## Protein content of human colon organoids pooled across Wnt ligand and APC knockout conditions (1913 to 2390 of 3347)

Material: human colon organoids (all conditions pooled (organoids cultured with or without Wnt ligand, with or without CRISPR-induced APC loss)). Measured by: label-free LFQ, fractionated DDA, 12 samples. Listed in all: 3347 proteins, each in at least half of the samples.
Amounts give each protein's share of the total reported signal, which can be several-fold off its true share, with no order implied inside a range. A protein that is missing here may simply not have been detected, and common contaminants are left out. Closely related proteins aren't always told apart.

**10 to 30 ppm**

  AAAS
  ABCB7
  ABI1
  ACOX2
  ACOX3
  ACTL6A
  ACTR1B
  ADI1
  ADNP
  ADPRS
  ADRM1
  AFG2A
  AIP
  AKAP1
  AKAP13
  ALG1
  ALYREF
  AMACR
  AMPD2
  ANP32E
  AOC1
  AP1M1
  APPL2
  ARFGAP2
  ARFIP2
  ARHGEF12
  ARPC1A
  ARPC5
  ASMTL
  ATAD1
  ATG7
  ATM
  ATP6AP1
  ATP6V0D1
  ATP6V1H
  ATP8A1
  ATXN10
  ATXN2
  AVL9
  Kinesin-like protein (B0AZS5)
  BAIAP2L1
  BCAM
  BCAT2
  BCKDHA
  BCL2L13
  BLVRA
  BOD1L1
  BPNT2
  BRI3BP
  C11orf54
  CA12
  CALB2
  CALU
  CARHSP1
  CCDC47
  CCDC6
  CCDC93
  CD47
  CDK12
  CDK5RAP3
  CDKN2AIP
  CDS2
  CEBPZ
  CERT1
  CHMP5
  CLASP2
  CLCN3
  CLMN
  CLPTM1
  CLTA
  CNN2
  CNP
  CNPY2
  COG6
  COL4A2
  COPS3
  COPS8
  COX6C
  CPSF3
  CRAT
  CRKL
  CSTF2
  CTDP1
  CTNNBL1
  CTR9
  CTSA
  CUTA
  CZIB
  DAZAP1
  DCP1A
  DCTN4
  DDRGK1
  DDX18
  DDX19B/DDX19A
  DERA
  DFFA
  DHRS7B
  DHTKD1
  DHX16
  DHX37
  DHX38
  DHX57
  DICER1
  DIP2B
  DKC1
  DLG3
  DMXL2
  DNAJB11
  DNAJC3
  DNAJC7
  DNAJC8
  DNAJC9
  DOCK1
  DRG1
  DRG2
  DUSP23
  DUT
  DYNLRB1/DYNLRB2
  EDF1
  EIF1AX/EIF1AY
  EIF2AK4
  EIF2B1
  EIF2B2
  EMC3
  EMC7
  ENO2
  ENPP3
  ENPP4
  EPHB2
  EPN1
  EPS8
  EPS8L1
  ETFDH
  EXOC6
  EXOSC2
  FAF2
  FAH
  FAHD1
  FAHD2A/FAHD2B
  FAM114A1
  FAM98B
  FASTKD5
  FIS1
  FKBP8
  FLAD1
  FN1
  FNBP1L
  FNDC3A
  FUT3/FUT5
  FXR2
  GALNT1
  GALNT6
  GCA
  GCDH
  GEMIN4
  GGA1
  GHITM
  GIPC1
  GIPC2
  GIT1
  GLUL
  GNA11
  GNAI3
  GNB1
  GORASP2
  GPD1L
  GPRC5A
  GPS1
  GPX4
  GRK2
  GSDMA
  GSK3B
  GSTT1
  GTF2F1
  GTF2F2
  HBS1L
  HEATR1
  HEATR3
  HEATR5A
  HEBP2
  HECTD1
  HECTD3
  HECTD4
  HERC2
  HID1
  HMOX2
  HNMT
  HNRNPUL2
  HSD17B8
  HTATSF1
  IDH3G
  IDUA
  IGF2BP2
  IPO11
  IPO8
  IRGQ
  ISOC1
  IST1
  IWS1
  KDELR1
  KIF1C
  KIF4A
  KIFBP
  KPNA2
  L2HGDH
  LARP4B
  LEMD3
  LIG3
  LPCAT1
  LRSAM1
  LSM12
  LSM2
  LSM6
  LSM8
  LSR
  LYPLAL1
  MAGT1
  MAP2K1
  MAP2K3
  MAP7
  MAPK14
  MAPK3
  MCAT
  MEAK7
  MED12
  MED14
  MEMO1
  METTL3
  MICAL1
  MOB1A/MOB1B
  MPRIP
  MRI1
  MRPL13
  MRPL14
  MRPL24
  MRPL28
  MRPL3
  MRPL44
  MRPL45
  MRPL46
  MRPS23
  MRPS25
  MRPS26
  MRPS28
  MRPS35
  MTHFD2
  MTIF2
  MTR
  MTX1
  MTX2
  MUC1
  MYCBP2
  MYG1
  ND4
  ND5
  NDUFA11
  NDUFA12
  NDUFA5
  NDUFB3
  NDUFS4
  NDUFS8
  NEDD4L
  NELFB
  NEO1
  NFKB1
  NIT1
  NMES1
  NOP2
  NT5C
  NUDCD1
  NUDT19
  NUP107
  NUP54
  NXF1
  NXN
  OAS3
  OCRL
  OGA
  OSBPL3
  OSBPL9
  OXCT1
  P4HA1
  PABPN1
  PAK4
  PATJ
  PATL1
  PBDC1
  PBXIP1
  PCNP
  PDIA5
  PDZD8
  PECI
  PEX11B
  PFDN2
  PGM2L1
  PHKA2
  PHKB
  PI4KA
  PIGS
  PIGT
  PIK3C2B
  PITHD1
  PLCB4
  PLOD1
  PLPBP
  PNKP
  POLD2
  POLDIP2
  POLG
  PPAT
  PPID
  PPIF
  PPP1CB
  PPP1CC
  PPP2R5D
  PRKAB1
  PRKACB
  PRKAR1A
  PRKRA
  PRPS1
  PRPSAP1
  PRRC1
  PRXL2A
  PSMG1
  PSMG2
  PSPH
  PTK2
  PTPRK
  cDNA FLJ31479 fis, clone NT2NE2001634, moderately similar to NADH-UBIQUINONE OXIDOREDUCTASE 9 KD SUBUNIT (Q96DP0)
  QNG1
  RAB21
  RAB5A
  RABGGTA
  RABL6
  RALA
  RASA1
  RBBP7
  RBM10
  RBM26
  RBM3
  RBM4/RBM4B
  REEP5
  RELA
  RER1
  RHOT1
  RIDA
  RNASET2
  RNF123
  RNF20
  RPA2
  RPAP3
  RPIA
  RPRD1B
  RRAS
  RRM2
  RSU1
  RTCA
  S100A11
  S100A8
  SARS2
  SART1
  SCAMP3
  SCD
  SCIN
  SCO1
  SCRN1
  SCYL1
  SDC1
  SEC13
  SEPTIN10
  SERPINH1
  SETD3
  SH3BGRL2
  SH3BP1
  SH3PXD2B
  SIGIRR
  SKIC8
  SKP1
  SLC35B2
  SLC44A1
  SLC7A5
  SMARCA5
  SMPD4
  SNRNP70
  SNX12
  SNX27
  SNX6
  SORT1
  SPCS3
  SPTLC2
  SQLE
  SQSTM1
  SRGAP1
  SRM
  SRP54
  STRN4
  STX12
  STX7
  SULT1A1/SULT1A2
  SUMF2
  SUPV3L1
  SWAP70
  SYNJ2BP
  SYNRG
  TANC1
  TAPBP
  TARBP1
  TBC1D5
  TBCE
  TBL1XR1
  TBL2
  TBXAS1
  TCEA1
  TCIRG1
  TELO2
  TES
  TGOLN2
  THNSL1
  THUMPD1
  TIGAR
  TMED2
  TMEM165
  TMEM41B
  TMEM63A
  TMF1
  TNIK
  TNPO2
  TOR1AIP1
  TP53BP1
  TRAPPC9
  TRIM32
  TRIO
  TRIP13
  TRMT1
  TRMT112
  TRMT1L
  TRNT1
  TSNAX
  TUBB2B
  TUBB4A
  TUBG1/TUBG2
  TUBGCP3
  TUT7
  UBLCP1
  UFD1
  UFM1
  UGT1A8/UGT1A9
  UGT8
  USP15
  USP19
  USP39
  USP48
  VPS18
  VPS33A
  VPS33B
  VPS35L
  VPS45
  VPS4A
  VPS50
  VPS52
  VPS53
  VPS8
  VRK1
  VTA1
  WAPL
  WDR33
  WDR82
  WFS1
  WNK1
  WRNIP1
  XPO4
  YKT6
  YTHDF3
  ZC3H4
  ZC3HAV1
  ZFR
  ZMYM2
  ZNF638